S100P, S100 calcium binding protein P in Canis lupus

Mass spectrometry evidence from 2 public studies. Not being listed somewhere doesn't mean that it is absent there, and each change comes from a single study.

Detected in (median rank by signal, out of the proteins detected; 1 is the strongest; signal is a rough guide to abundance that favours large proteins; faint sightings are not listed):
  SI-6 cells (Canis lupus familiaris with Influenza A virus)  rank 260 of 1300 (1 study)
  MDCK cells (Canis lupus familiaris with Influenza A virus)  rank 490 of 1300 (1 study)

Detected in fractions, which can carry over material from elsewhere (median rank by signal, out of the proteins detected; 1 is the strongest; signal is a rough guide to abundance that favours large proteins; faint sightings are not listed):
  distal colon, mucus  rank 430 of 3600 (1 study)

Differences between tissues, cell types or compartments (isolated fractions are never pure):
  duodenum vs stomach — gastrointestinal mucus from dogs — quantified only in Stomach (n=2)